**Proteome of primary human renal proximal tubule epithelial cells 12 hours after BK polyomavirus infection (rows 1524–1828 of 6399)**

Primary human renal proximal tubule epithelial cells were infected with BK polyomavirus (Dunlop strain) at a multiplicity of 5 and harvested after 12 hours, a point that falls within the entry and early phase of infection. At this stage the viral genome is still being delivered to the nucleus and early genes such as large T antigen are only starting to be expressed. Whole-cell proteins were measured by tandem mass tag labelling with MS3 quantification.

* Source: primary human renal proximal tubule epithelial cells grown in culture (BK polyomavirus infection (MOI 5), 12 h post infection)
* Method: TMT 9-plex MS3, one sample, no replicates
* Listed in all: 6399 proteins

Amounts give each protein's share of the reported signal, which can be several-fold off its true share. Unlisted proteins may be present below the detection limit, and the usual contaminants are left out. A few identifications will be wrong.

Rank	Gene name	Name	Amount (%)
1524	MMP14	Matrix metalloproteinase-14	0.015
1525	RCC1	Regulator of chromosome condensation	0.015
1526	SRSF4	Serine/arginine-rich splicing factor 4	0.015
1527	NEDD8-MDP1	Magnesium-dependent phosphatase 1	0.015
1528	MRPS9	Small ribosomal subunit protein uS9m	0.015
1529	RIGI	Antiviral innate immune response receptor RIG-I	0.015
1530	ANLN	Anillin	0.015
1531	ISYNA1	Inositol-3-phosphate synthase 1	0.015
1532	ARPC5L	Actin-related protein 2/3 complex subunit 5-like protein	0.015
1533	STK39	STE20/SPS1-related proline-alanine-rich protein kinase	0.015
1534	MRE11	Double-strand break repair protein MRE11	0.015
1535	PBK	Lymphokine-activated killer T-cell-originated protein kinase	0.015
1536	DDOST	Dolichyl-diphosphooligosaccharide--protein glycosyltransferase 48 kDa subunit	0.015
1537	COG7	Conserved oligomeric Golgi complex subunit 7	0.015
1538	CLASP2	CLIP-associating protein 2	0.015
1539	ATXN10	Ataxin-10	0.015
1540	CLTB	Clathrin light chain B	0.015
1541	NUP210	Nuclear pore membrane glycoprotein 210	0.015
1542	CARM1	Histone-arginine methyltransferase CARM1	0.015
1543	DCTD	Deoxycytidylate deaminase	0.015
1544	SNF8	Vacuolar-sorting protein SNF8	0.015
1545	MRPS31	Small ribosomal subunit protein mS31	0.015
1546	ECI2	Enoyl-CoA delta isomerase 2	0.015
1547	EPS15	Epidermal growth factor receptor substrate 15	0.015
1548	DYNLL2	Dynein light chain 2, cytoplasmic	0.015
1549	ITPRID2	Protein ITPRID2	0.015
1550	SIPA1L1	Signal-induced proliferation-associated 1-like protein 1	0.015
1551	EHD4	EH domain-containing protein 4	0.015
1552	GGCT	Gamma-glutamylcyclotransferase	0.015
1553	TOMM34	Mitochondrial import receptor subunit TOM34	0.015
1554	GTF2F2	General transcription factor IIF subunit 2	0.015
1555	MEMO1	Protein MEMO1	0.015
1556	SCYL2	SCY1-like protein 2	0.015
1557	SCRIB	Protein scribble homolog	0.015
1558	PYCR2	Pyrroline-5-carboxylate reductase 2	0.015
1559	MACROD1	ADP-ribose glycohydrolase MACROD1	0.015
1560	LAMTOR2	Ragulator complex protein LAMTOR2	0.015
1561	PPM1B	Protein phosphatase 1B	0.015
1562	NRCAM	Neuronal cell adhesion molecule	0.015
1563	BAG3	BAG family molecular chaperone regulator 3	0.015
1564	CTSH	Pro-cathepsin H	0.015
1565	SAFB	Scaffold attachment factor B1	0.015
1566	IDH3A	Isocitrate dehydrogenase [NAD] subunit alpha, mitochondrial	0.015
1567	SART1	U4/U6.U5 tri-snRNP-associated protein 1	0.015
1568	WDR3	WD repeat-containing protein 3	0.015
1569	PFDN1	Prefoldin subunit 1	0.015
1570	POLR2B	DNA-directed RNA polymerase II subunit RPB2	0.015
1571	LEMD3	Inner nuclear membrane protein Man1	0.015
1572	SEC63	Translocation protein SEC63 homolog	0.015
1573	RAB14	Ras-related protein Rab-14	0.015
1574	CDC73	Parafibromin	0.015
1575	SMTN	Smoothelin	0.015
1576	MANBA	Beta-mannosidase	0.015
1577	PRRC2B	Protein PRRC2B	0.015
1578	NAPA	Alpha-soluble NSF attachment protein	0.015
1579	SNRPB	Small nuclear ribonucleoprotein-associated proteins B and B'	0.015
1580	RAB5C	Ras-related protein Rab-5C	0.015
1581	SYAP1	Synapse-associated protein 1	0.015
1582	HSD17B11	Estradiol 17-beta-dehydrogenase 11	0.015
1583	FKBP2	Peptidyl-prolyl cis-trans isomerase FKBP2	0.015
1584	HMGA1	High mobility group protein HMG-I/HMG-Y	0.015
1585	RP2	Protein XRP2	0.015
1586	CEMIP2	Cell surface hyaluronidase CEMIP2	0.015
1587	AAMP	Angio-associated migratory cell protein	0.015
1588	NBN	Nibrin	0.015
1589	DARS2	Aspartate--tRNA ligase, mitochondrial	0.015
1590	CA12	Carbonic anhydrase 12	0.015
1591	CHAMP1	Chromosome alignment-maintaining phosphoprotein 1	0.015
1592	MARCKS	Myristoylated alanine-rich C-kinase substrate	0.015
1593	UFC1	Ubiquitin-fold modifier-conjugating enzyme 1	0.015
1594	DOCK1	Dedicator of cytokinesis protein 1	0.015
1595	FARSA	Phenylalanine--tRNA ligase alpha subunit	0.015
1596	GGH	Gamma-glutamyl hydrolase	0.015
1597	PLPBP	Pyridoxal phosphate homeostasis protein	0.015
1598	RAE1	mRNA export factor RAE1	0.015
1599	ABHD11	sn-1-specific diacylglycerol lipase ABHD11	0.015
1600	PRKAR1A	cAMP-dependent protein kinase type I-alpha regulatory subunit	0.015
1601	MFGE8	Lactadherin	0.015
1602	CERT1	Ceramide transfer protein	0.015
1603	COX7A2	Cytochrome c oxidase subunit 7A2, mitochondrial	0.015
1604	DTX3L	E3 ubiquitin-protein ligase DTX3L	0.015
1605	PGP	Glycerol-3-phosphate phosphatase	0.015
1606	ELAC2	Zinc phosphodiesterase ELAC protein 2	0.015
1607	PNN	Pinin	0.015
1608	ATP6V0D1	V-type proton ATPase subunit d 1	0.015
1609	GNL1	Guanine nucleotide-binding protein-like 1	0.015
1610	STRN	Striatin	0.014
1611	RTF1	RNA polymerase-associated protein RTF1 homolog	0.014
1612	KLC4	Kinesin light chain 4	0.014
1613	FBN1	Fibrillin-1	0.014
1614	PLCG1	1-phosphatidylinositol 4,5-bisphosphate phosphodiesterase gamma-1	0.014
1615	CTPS1	CTP synthase 1	0.014
1616	LMO7	LIM domain only protein 7	0.014
1617	DDX6	Probable ATP-dependent RNA helicase DDX6	0.014
1618	NDUFAF2	NADH dehydrogenase [ubiquinone] 1 alpha subcomplex assembly factor 2	0.014
1619	TMEM214	Transmembrane protein 214	0.014
1620	WDR37	WD repeat-containing protein 37	0.014
1621	RPS26	Small ribosomal subunit protein eS26	0.014
1622	TNS3	Tensin-3	0.014
1623	DBT	Lipoamide acyltransferase component of branched-chain alpha-keto acid dehydrogenase complex, mitochondrial	0.014
1624	SLC25A10	Mitochondrial dicarboxylate carrier	0.014
1625	SRM	Spermidine synthase	0.014
1626	RBM26	RNA-binding protein 26	0.014
1627	PDXK	Pyridoxal kinase	0.014
1628	hCG_1984214	Small ribosomal subunit protein uS17m	0.014
1629	SORBS2	Sorbin and SH3 domain-containing protein 2	0.014
1630	EPB41L1	Band 4.1-like protein 1	0.014
1631	DCTN3	Dynactin subunit 3	0.014
1632	P4HA2	Prolyl 4-hydroxylase subunit alpha-2	0.014
1633	UBR2	E3 ubiquitin-protein ligase UBR2	0.014
1634	PIP4K2A	Phosphatidylinositol 5-phosphate 4-kinase type-2 alpha	0.014
1635	S100A1	Protein S100-A1	0.014
1636	POLR1A	DNA-directed RNA polymerase I subunit RPA1	0.014
1637	GTF2E2	Transcription initiation factor IIE subunit beta	0.014
1638	TRMT112	Multifunctional methyltransferase subunit TRM112-like protein	0.014
1639	RCC2	Protein RCC2	0.014
1640	GUSB	Beta-glucuronidase	0.014
1641	VPS53	Vacuolar protein sorting-associated protein 53 homolog	0.014
1642	HDAC1	Histone deacetylase 1	0.014
1643	CRAT	Carnitine O-acetyltransferase	0.014
1644	ARHGEF28	Rho guanine nucleotide exchange factor 28	0.014
1645	ABCF3	ATP-binding cassette sub-family F member 3	0.014
1646	CETN2	Centrin-2	0.014
1647	NIT1	Deaminated glutathione amidase	0.014
1648	NAXE	NAD(P)H-hydrate epimerase	0.014
1649	B2M	Beta-2-microglobulin	0.014
1650	DES	Desmin	0.014
1651	EMC8	ER membrane protein complex subunit 8	0.014
1652	CPNE3	Copine-3	0.014
1653	ACSF3	Malonate--CoA ligase ACSF3, mitochondrial	0.014
1654	SEPTIN8	Septin-8	0.014
1655	SCRN1	Secernin-1	0.014
1656	UPF2	Regulator of nonsense transcripts 2	0.014
1657	SRP9	Signal recognition particle 9 kDa protein	0.014
1658	CDKN2AIP	CDKN2A-interacting protein	0.014
1659	SMCHD1	Structural maintenance of chromosomes flexible hinge domain-containing protein 1	0.014
1660	MAN2B1	Lysosomal alpha-mannosidase	0.014
1661	EPN1	Epsin-1	0.014
1662	METAP1	Methionine aminopeptidase 1	0.014
1663	NUDCD3	NudC domain-containing protein 3	0.014
1664	PSMB5	Proteasome subunit beta type-5	0.014
1665	FHL1	Four and a half LIM domains protein 1	0.014
1666	COX5A	Cytochrome c oxidase subunit 5A, mitochondrial	0.014
1667	VPS45	Vacuolar protein sorting-associated protein 45	0.014
1668	PNPO	Pyridoxine-5'-phosphate oxidase	0.014
1669	ACOT2	Acyl-coenzyme A thioesterase 2, mitochondrial	0.014
1670	MED17	Mediator of RNA polymerase II transcription subunit 17	0.014
1671	RASAL2	Ras GTPase-activating protein nGAP	0.014
1672	ELOC	Elongin-C	0.014
1673	NAA35	N-alpha-acetyltransferase 35, NatC auxiliary subunit	0.014
1674	YKT6	Synaptobrevin homolog YKT6	0.014
1675	ILVBL	2-hydroxyacyl-CoA lyase 2	0.014
1676	QDPR	Dihydropteridine reductase	0.014
1677	KDM3B	Lysine-specific demethylase 3B	0.014
1678	RRAS	Ras-related protein R-Ras	0.014
1679	MEAK7	MTOR-associated protein MEAK7	0.014
1680	TMA7	Translation machinery-associated protein 7	0.014
1681	DNTTIP2	Deoxynucleotidyltransferase terminal-interacting protein 2	0.014
1682	TOP2A	DNA topoisomerase 2-alpha	0.014
1683	NHSL3	NHS-like protein 3	0.014
1684	S100A16	Protein S100-A16	0.014
1685	PTCD3	Small ribosomal subunit protein mS39	0.014
1686	MTX2	Metaxin-2	0.014
1687	NDUFS8	NADH dehydrogenase [ubiquinone] iron-sulfur protein 8, mitochondrial	0.014
1688	TRIP4	Activating signal cointegrator 1	0.014
1689	CCDC90B	Coiled-coil domain-containing protein 90B, mitochondrial	0.014
1690	DENND10	DENN domain-containing protein 10	0.014
1691	CDV3	Protein CDV3 homolog	0.014
1692	SUPV3L1	ATP-dependent RNA helicase SUPV3L1, mitochondrial	0.014
1693	ACAA1	3-ketoacyl-CoA thiolase, peroxisomal	0.014
1694	GAK	Cyclin-G-associated kinase	0.014
1695	RTKN	Rhotekin	0.014
1696	UGT1A9	UDP-glucuronosyltransferase 1A9	0.014
1697	EPB41L5	Band 4.1-like protein 5	0.014
1698	PCYOX1	Prenylcysteine oxidase 1	0.014
1699	FBL	rRNA 2'-O-methyltransferase fibrillarin	0.014
1700	HPRT1	Hypoxanthine-guanine phosphoribosyltransferase	0.014
1701	CELF1	CUGBP Elav-like family member 1	0.014
1702	MSH6	DNA mismatch repair protein Msh6	0.014
1703	RPSA	Small ribosomal subunit protein uS2	0.014
1704	MOV10	Helicase MOV-10	0.014
1705	GATAD2A	Transcriptional repressor p66-alpha	0.014
1706	GNA11	Guanine nucleotide-binding protein subunit alpha-11	0.014
1707	NCEH1	Neutral cholesterol ester hydrolase 1	0.014
1708	MPRIP	Myosin phosphatase Rho-interacting protein	0.014
1709	ATAD1	Outer mitochondrial transmembrane helix translocase	0.014
1710	SUMF2	Sulfatase-modifying factor 2	0.014
1711	BCAS2	Pre-mRNA-splicing factor SPF27	0.014
1712	GOLGA5	Golgin subfamily A member 5	0.014
1713	ARHGEF7	Rho guanine nucleotide exchange factor 7	0.014
1714	ATP6V1G1	V-type proton ATPase subunit G 1	0.014
1715	LARP7	La-related protein 7	0.013
1716	IKBKB	Inhibitor of nuclear factor kappa-B kinase subunit beta	0.013
1717	HEBP2	Heme-binding protein 2	0.013
1718	ADSS2	Adenylosuccinate synthetase isozyme 2	0.013
1719	EXOC3	Exocyst complex component 3	0.013
1720	PLBD2	Putative phospholipase B-like 2	0.013
1721	NPC2	NPC intracellular cholesterol transporter 2	0.013
1722	GNL2	Nucleolar GTP-binding protein 2	0.013
1723	PIKFYVE	1-phosphatidylinositol 3-phosphate 5-kinase	0.013
1724	ATXN2	Ataxin-2	0.013
1725	ASH2L	Set1/Ash2 histone methyltransferase complex subunit ASH2	0.013
1726	CHERP	Calcium homeostasis endoplasmic reticulum protein	0.013
1727	EMC1	ER membrane protein complex subunit 1	0.013
1728	GOPC	Golgi-associated PDZ and coiled-coil motif-containing protein	0.013
1729	UFD1	Ubiquitin recognition factor in ER-associated degradation protein 1	0.013
1730	GPC4	Glypican-4	0.013
1731	UBASH3B	Ubiquitin-associated and SH3 domain-containing protein B	0.013
1732	RELCH	RAB11-binding protein RELCH	0.013
1733	SUB1	Activated RNA polymerase II transcriptional coactivator p15	0.013
1734	BCAT2	Branched-chain-amino-acid aminotransferase, mitochondrial	0.013
1735	MT1G	Metallothionein-1G	0.013
1736	UBXN4	UBX domain-containing protein 4	0.013
1737	UBAP1	Ubiquitin-associated protein 1	0.013
1738	PHLDB1	Pleckstrin homology-like domain family B member 1	0.013
1739	CHD2	Chromodomain-helicase-DNA-binding protein 2	0.013
1740	PADI2	Protein-arginine deiminase type-2	0.013
1741	RANBP3	Ran-binding protein 3	0.013
1742	DHRS4	Dehydrogenase/reductase SDR family member 4	0.013
1743	MRPL19	Large ribosomal subunit protein bL19m	0.013
1744	ATP12A	Potassium-transporting ATPase alpha chain 2	0.013
1745	ILF2	Interleukin enhancer-binding factor 2	0.013
1746	CHD3	Chromodomain-helicase-DNA-binding protein 3	0.013
1747	WDSUB1	WD repeat, SAM and U-box domain-containing protein 1	0.013
1748	UBAP2L	Ubiquitin-associated protein 2-like	0.013
1749	MTAP	S-methyl-5'-thioadenosine phosphorylase	0.013
1750	STAT6	Signal transducer and activator of transcription 6	0.013
1751	TATDN1	Putative deoxyribonuclease TATDN1	0.013
1752	ARL8A	ADP-ribosylation factor-like protein 8A	0.013
1753	PRPF40A	Pre-mRNA-processing factor 40 homolog A	0.013
1754	NDRG1	Protein NDRG1	0.013
1755	KIF1B	Kinesin-like protein KIF1B	0.013
1756	TM9SF3	Transmembrane 9 superfamily member 3	0.013
1757	XPO5	Exportin-5	0.013
1758	PALLD	Palladin	0.013
1759	IDH3B	Isocitrate dehydrogenase [NAD] subunit beta, mitochondrial	0.013
1760	ABHD14B	Putative protein-lysine deacylase ABHD14B	0.013
1761	GPHN	Gephyrin	0.013
1762	GDF15	Growth/differentiation factor 15	0.013
1763	PEX19	Peroxisomal biogenesis factor 19	0.013
1764	PPP2R5D	Serine/threonine-protein phosphatase 2A 56 kDa regulatory subunit delta isoform	0.013
1765	PNP	Purine nucleoside phosphorylase	0.013
1766	BOD1L1	Biorientation of chromosomes in cell division protein 1-like 1	0.013
1767	RPS28	Small ribosomal subunit protein eS28	0.013
1768	DDX24	ATP-dependent RNA helicase DDX24	0.013
1769	RER1	Protein RER1	0.013
1770	AASDHPPT	L-aminoadipate-semialdehyde dehydrogenase-phosphopantetheinyl transferase	0.013
1771	LIN7C	Protein lin-7 homolog C	0.013
1772	SDAD1	Protein SDA1 homolog	0.013
1773	VPS4A	Vacuolar protein sorting-associated protein 4A	0.013
1774	ACBD3	Golgi resident protein GCP60	0.013
1775	RBM10	RNA-binding protein 10	0.013
1776	PPP2R2A	Serine/threonine-protein phosphatase 2A 55 kDa regulatory subunit B alpha isoform	0.013
1777	TNRC6B	Trinucleotide repeat-containing gene 6B protein	0.013
1778	FN3KRP	Ketosamine-3-kinase	0.013
1779	ERO1A	ERO1-like protein alpha	0.013
1780	OXSR1	Serine/threonine-protein kinase OSR1	0.013
1781	EIF4A3	Eukaryotic initiation factor 4A-III	0.013
1782	HNRNPA0	Heterogeneous nuclear ribonucleoprotein A0	0.013
1783	MAPKAPK3	MAP kinase-activated protein kinase 3	0.013
1784	SEL1L	Protein sel-1 homolog 1	0.013
1785	SPG21	Maspardin	0.013
1786	TRMT5	tRNA (guanine(37)-N(1))-methyltransferase	0.013
1787	TRAPPC8	Trafficking protein particle complex subunit 8	0.013
1788	SMPDL3B	Acid sphingomyelinase-like phosphodiesterase 3b	0.013
1789	MPDZ	Multiple PDZ domain protein	0.013
1790	MCTS1	Malignant T-cell-amplified sequence 1	0.013
1791	RRP1B	Ribosomal RNA processing protein 1 homolog B	0.013
1792	PSMB4	Proteasome subunit beta type-4	0.013
1793	S100A10	Protein S100-A10	0.013
1794	VPS36	Vacuolar protein-sorting-associated protein 36	0.013
1795	ACTL6A	Actin-like protein 6A	0.013
1796	MTCH2	Mitochondrial carrier homolog 2	0.013
1797	HMBS	Porphobilinogen deaminase	0.013
1798	CAMSAP2	Calmodulin-regulated spectrin-associated protein 2	0.013
1799	RANBP1	Ran-specific GTPase-activating protein	0.013
1800	SNX9	Sorting nexin-9	0.013
1801	MRPS23	Small ribosomal subunit protein mS23	0.013
1802	PTGES2	Prostaglandin E synthase 2	0.013
1803	BCKDK	Branched-chain alpha-ketoacid dehydrogenase kinase	0.013
1804	LTN1	E3 ubiquitin-protein ligase listerin	0.013
1805	CDK11B	Cyclin-dependent kinase 11B	0.013
1806	GPX4	Phospholipid hydroperoxide glutathione peroxidase GPX4	0.013
1807	BAIAP2	Brain-specific angiogenesis inhibitor 1-associated protein 2	0.013
1808	MAOB	Amine oxidase [flavin-containing] B	0.013
1809	CMBL	Carboxymethylenebutenolidase homolog	0.013
1810	SEC22B	Vesicle-trafficking protein SEC22b	0.013
1811	SIN3A	Paired amphipathic helix protein Sin3a	0.013
1812	STXBP1	Syntaxin-binding protein 1	0.013
1813	LGALS3BP	Galectin-3-binding protein	0.013
1814	DNAJA1	DnaJ homolog subfamily A member 1	0.013
1815	MAPRE2	Microtubule-associated protein RP/EB family member 2	0.013
1816	BCL2L13	Bcl-2-like protein 13	0.013
1817	RABL6	Rab-like protein 6	0.013
1818	PIK3R1	Phosphatidylinositol 3-kinase regulatory subunit alpha	0.013
1819	IFIT5	Interferon-induced protein with tetratricopeptide repeats 5	0.013
1820	RTN4	Reticulon-4	0.013
1821	GYS1	Glycogen [starch] synthase, muscle	0.013
1822	FAHD2A	Oxaloacetate tautomerase FAHD2A, mitochondrial	0.013
1823	PC	Pyruvate carboxylase, mitochondrial	0.013
1824	WBP11	WW domain-binding protein 11	0.013
1825	SLMAP	Sarcolemmal membrane-associated protein	0.013
1826	TIMM9	Mitochondrial import inner membrane translocase subunit Tim9	0.013
1827	NDUFS4	NADH dehydrogenase [ubiquinone] iron-sulfur protein 4, mitochondrial	0.013
1828	SMARCA2	SWI/SNF-related matrix-associated actin-dependent regulator of chromatin subfamily A member 2	0.013